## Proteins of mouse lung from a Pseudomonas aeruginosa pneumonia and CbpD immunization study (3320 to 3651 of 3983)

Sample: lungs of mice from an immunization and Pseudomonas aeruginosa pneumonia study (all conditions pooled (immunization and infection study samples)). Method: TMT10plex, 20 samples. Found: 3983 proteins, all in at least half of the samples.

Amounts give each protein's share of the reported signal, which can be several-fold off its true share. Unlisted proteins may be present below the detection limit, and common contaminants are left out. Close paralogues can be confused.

Pi4ka: 15 ppm; Prpf6: 15 ppm; Lamb3: 15 ppm; Wdr48: 15 ppm; Babam2: 15 ppm; Steap4: 15 ppm; Ccdc47: 15 ppm, detected in 10 of 20; Ccdc50: 15 ppm; Fxn: 15 ppm; Rmdn3: 15 ppm, detected in 10 of 20; Mob4: 15 ppm; Ctla2a: 15 ppm; Fcgr4: 15 ppm; Rbm12: 15 ppm; Mrpl19: 15 ppm; Dnajc9: 15 ppm; Cd2bp2: 15 ppm, detected in 10 of 20; Ces1e: 15 ppm; Chchd3: 15 ppm; Uncharacterized protein C11orf98 homolog (Q9D937): 15 ppm; Nudcd3: 15 ppm; Xrcc6: 15 ppm; Afmid: 15 ppm, detected in 10 of 20; Sec24d: 15 ppm; Fus: 15 ppm; Copg2: 15 ppm; Cyb5r4: 15 ppm.
Rbks: 15 ppm; Tmem205: 15 ppm; Dok3: 15 ppm; Seh1l: 15 ppm; Ptpn23: 14 ppm; Hbs1l: 14 ppm, detected in 10 of 20; Aspn: 14 ppm; Tnpo3: 14 ppm; Septin5: 14 ppm; Wdsub1: 14 ppm; Psme4: 14 ppm; Nomo1: 14 ppm; Ppih: 14 ppm, detected in 10 of 20; Hacd2: 14 ppm; Ap1m2: 14 ppm; Gbp5: 14 ppm; Cr1l: 14 ppm; Cyb5b: 14 ppm; Uncharacterized protein FLJ45252 homolog (Q6PIU9): 14 ppm; Ttc5: 14 ppm; Ndufc2: 14 ppm; Fnbp4: 14 ppm, detected in 10 of 20; Mcemp1: 14 ppm; Endod1: 14 ppm; Chl1: 14 ppm; Myh4: 14 ppm; Themis2: 14 ppm.
Szrd1: 14 ppm; Filip1l: 14 ppm; Prpf4: 14 ppm; Pbxip1: 14 ppm; Acsm1: 14 ppm; Fam114a1: 14 ppm; Olr1: 14 ppm; Trappc5: 14 ppm, detected in 10 of 20; Vac14: 14 ppm; Ubxn7: 14 ppm; Tmed4: 14 ppm; Rnf20: 14 ppm; Reps1: 13 ppm; Lmtk2: 13 ppm; Supt6h: 13 ppm; Isca2: 13 ppm; Flad1: 13 ppm; Elp2: 13 ppm; Wdr12: 13 ppm, detected in 10 of 20; Trappc11: 13 ppm; Exosc9: 13 ppm; Sypl1: 13 ppm, detected in 10 of 20; Phykpl: 13 ppm; Cox7a2l: 13 ppm; Cbr4: 13 ppm; Accs: 13 ppm; Pip5k1c: 13 ppm.
Serpinb5: 13 ppm; Cgnl1: 13 ppm; Hspb2: 13 ppm, detected in 10 of 20; Sh3pxd2b: 13 ppm; Tgfbr3: 13 ppm, detected in 19 of 20; Tmx4: 13 ppm; Spryd4: 13 ppm; Atxn2: 13 ppm; Ndel1: 13 ppm; Pdp1: 13 ppm; Brk1: 13 ppm, detected in 10 of 20; Lcn11: 13 ppm; Ndrg3: 13 ppm; Smarca4: 13 ppm; Dock8: 13 ppm; Gpcpd1: 13 ppm; Tubb1: 13 ppm; Unc45a: 13 ppm; Myoz2: 13 ppm; Dpm1: 13 ppm; Eml3: 13 ppm; Washc4: 13 ppm; Flt4: 13 ppm; Glipr2: 13 ppm; Lamtor1: 13 ppm; Nenf: 13 ppm; B3glct: 13 ppm.
Usp19: 12 ppm, detected in 10 of 20; Rtn1: 12 ppm; Optn: 12 ppm; Vasn: 12 ppm; Atp5me: 12 ppm; Snrk: 12 ppm, detected in 10 of 20; Slc25a24: 12 ppm; Dennd10: 12 ppm; Ensa: 12 ppm; Gapvd1: 12 ppm; Tmlhe: 12 ppm; Uncharacterized protein C1orf198 homolog (Q8C3W1): 12 ppm; Gap43: 12 ppm; Igkv8-27: 12 ppm; Phyhd1: 12 ppm, detected in 10 of 20; Fap: 12 ppm; Rtn3: 12 ppm; Exosc4: 12 ppm; Sh2d4a: 12 ppm, detected in 10 of 20; Nup37: 12 ppm; Osbpl11: 12 ppm; Asap2: 12 ppm; Ankrd17: 12 ppm; Ewsr1: 12 ppm, detected in 10 of 20; Sirt1: 12 ppm; Lipe: 12 ppm; Numb: 12 ppm.
Ciao3: 12 ppm; Sf3b4: 12 ppm; Lrrc57: 12 ppm; Pxk: 12 ppm; Hal: 12 ppm; Wtap: 12 ppm; Igkv6-15: 12 ppm; Erg: 12 ppm; Tnfaip8: 12 ppm; Psmg1: 12 ppm, detected in 10 of 20; Kdsr: 12 ppm; Sash3: 12 ppm; Mtch2: 12 ppm; Tgoln1/Tgoln2: 12 ppm; Chmp7: 12 ppm; Kat8: 12 ppm; Akt2: 12 ppm, detected in 10 of 20; Son: 12 ppm; H1f10: 12 ppm, detected in 10 of 20; Cstdc6: 12 ppm; Mvd: 11 ppm; Trmt1l: 11 ppm; Sap30bp: 11 ppm; Rsph1: 11 ppm; Ighv10-1: 11 ppm; Nmt2: 11 ppm, detected in 10 of 20; Smarcc1: 11 ppm.
Hacl1: 11 ppm; Dgkh: 11 ppm, detected in 10 of 20; Slc12a6/Slc12a4: 11 ppm, detected in 10 of 20; Cpsf2: 11 ppm; Il6st: 11 ppm, detected in 10 of 20; Phactr2: 11 ppm; Lrrn4: 11 ppm; Gde1: 11 ppm; Myo5a/Myo5b: 11 ppm, detected in 10 of 20; Rpa1: 11 ppm; Slc34a2: 11 ppm, detected in 10 of 20; Bpifa1: 11 ppm, detected in 10 of 20; Lactb: 11 ppm; Cdc40: 11 ppm, detected in 10 of 20; Prrc2a: 11 ppm, detected in 10 of 20; Znf22: 11 ppm, detected in 10 of 20; Epb41l1: 11 ppm; Obp2a: 11 ppm, detected in 10 of 20; Xrn1: 11 ppm; Exoc7: 11 ppm; Rabgef1: 11 ppm, detected in 10 of 20; Mrrf: 11 ppm; Mrpl1: 11 ppm; Thbd: 11 ppm; Pck1: 11 ppm; Dmd: 11 ppm, detected in 10 of 20; Lrba: 11 ppm.
Lyar: 11 ppm; Stambp: 11 ppm; Sptlc2: 11 ppm, detected in 10 of 20; Atg16l1: 11 ppm; Bhmt: 11 ppm; Ccdc68: 11 ppm; Ptprj: 10 ppm; Rab24: 10 ppm; Map4k3: 10 ppm; Cyria: 10 ppm; Aldh1a3: 10 ppm; Gosr1: 10 ppm; Cyth4: 10 ppm; Nolc1: 10 ppm; Pcp4l1: 10 ppm; Ndufb7: 10 ppm; Arih2: 10 ppm, detected in 10 of 20; Lztfl1: 10 ppm; Ndufs6: 10 ppm; Rin3: 10 ppm; Ubr2: 10 ppm; Otud4: 10 ppm; Uaca: 10 ppm; Git2: 10 ppm; Calcoco1: 10 ppm; Abhd16a: 10 ppm, detected in 10 of 20; Ltbp2: 10 ppm.
Pycr2/Pycr1: 10 ppm; Ddrgk1: 10 ppm; Plekha2: 10 ppm; Ecpas: 10 ppm; Atp2b4: 10 ppm; Klc4: 9.9 ppm; Arfip1: 9.9 ppm; Kpna1/Kpna6: 9.9 ppm; Tmed5: 9.9 ppm; Nubp2: 9.9 ppm; Nr3c1: 9.9 ppm; Hrc: 9.9 ppm; Baz1b: 9.8 ppm; Lpin2/Lpin1: 9.8 ppm; Ankle2: 9.8 ppm; Mpz: 9.7 ppm; Nrcam: 9.7 ppm; Hdac2: 9.7 ppm; Apool: 9.7 ppm, detected in 10 of 20; Aida: 9.7 ppm; Rassf2/Rassf4: 9.7 ppm; Mrps22: 9.7 ppm; Tbc1d17: 9.6 ppm, detected in 10 of 20; Dlg3: 9.6 ppm; Pard3: 9.6 ppm; Mia2: 9.6 ppm; Ctcf: 9.6 ppm.
Rab3ip: 9.6 ppm, detected in 10 of 20; Foxo3/Foxo1/Foxo6: 9.6 ppm; Gpalpp1: 9.5 ppm, detected in 10 of 20; Rpl36: 9.5 ppm, detected in 10 of 20; Ctnnbl1: 9.5 ppm; Igkv4-72: 9.5 ppm; Ssr3: 9.5 ppm; Pdpn: 9.5 ppm; Col4a1: 9.5 ppm; Hectd1: 9.5 ppm; Afap1l2: 9.4 ppm, detected in 10 of 20; Arhgef17: 9.4 ppm; Robo4: 9.4 ppm; Abhd10: 9.4 ppm, detected in 10 of 20; Ppm1h: 9.3 ppm; Trappc12: 9.3 ppm; Ptpn18: 9.3 ppm; Sdf4: 9.3 ppm; Sin3a: 9.3 ppm; Rtkn2: 9.3 ppm; Mtcl1/Mtcl2: 9.2 ppm; Chmp2b: 9.2 ppm; Eif1ad: 9.1 ppm; Rbm47: 9.1 ppm, detected in 10 of 20; Igf2r: 9.1 ppm; Stx4: 9.1 ppm; Hspbp1: 9.1 ppm, detected in 10 of 20.
Myot: 9.1 ppm; Serpina3c: 9.1 ppm; Khk: 9.1 ppm; Rsl1d1: 9 ppm; Tor1aip1: 8.9 ppm; Sh3bgr: 8.9 ppm, detected in 10 of 20; Serhl: 8.9 ppm, detected in 10 of 20; Sel1l: 8.9 ppm; Rheb: 8.9 ppm, detected in 10 of 20; Tp53bp2: 8.9 ppm; Tacstd2: 8.9 ppm; Grwd1: 8.9 ppm, detected in 10 of 20; Mcu: 8.8 ppm, detected in 10 of 20; Syne2: 8.8 ppm, detected in 10 of 20; Ireb2: 8.8 ppm, detected in 10 of 20; Tmem87a: 8.8 ppm, detected in 10 of 20; Slc30a1: 8.8 ppm; Otc: 8.8 ppm, detected in 10 of 20; Rpap3: 8.7 ppm; Snap23: 8.7 ppm, detected in 10 of 20; Acox3: 8.6 ppm, detected in 10 of 20; Pxdn: 8.6 ppm; Fhl3: 8.6 ppm; Trim3: 8.6 ppm, detected in 10 of 20; Sema4d: 8.6 ppm; Rbm10: 8.6 ppm; Zbp1: 8.5 ppm, detected in 10 of 20.
Derl1: 8.5 ppm, detected in 10 of 20; Kif1b/Kif1a: 8.4 ppm; Trmt6: 8.4 ppm; Pafah2: 8.4 ppm; Lrp2: 8.4 ppm; Fmr1: 8.4 ppm; Cul4b: 8.4 ppm, detected in 10 of 20; Pml: 8.4 ppm; Ube2d3/Ube2d2: 8.4 ppm, detected in 10 of 20; Tbc1d13: 8.4 ppm; Cfp: 8.3 ppm, detected in 18 of 20; Gcat: 8.3 ppm, detected in 10 of 20; Fam114a2: 8.3 ppm, detected in 19 of 20; Slmap: 8.3 ppm; Dgkz: 8.3 ppm, detected in 10 of 20; Apon: 8.3 ppm; Kank4: 8.3 ppm, detected in 10 of 20; Dffa: 8.2 ppm; Calcrl: 8.2 ppm, detected in 10 of 20; Ehbp1l1: 8.1 ppm; Aebp1: 8.1 ppm; Scamp3: 8.1 ppm, detected in 10 of 20; Cars2: 8.1 ppm; Gopc: 8 ppm, detected in 10 of 20; Ints9: 8 ppm, detected in 10 of 20; Mpp2: 8 ppm; Wapl: 8 ppm.
Srprb: 8 ppm; Ppp1r18: 8 ppm; Aplp2: 8 ppm; Slc14a1: 7.9 ppm; Gna12: 7.9 ppm; Art3: 7.9 ppm; Arhgap29: 7.8 ppm; Snta1: 7.8 ppm, detected in 10 of 20.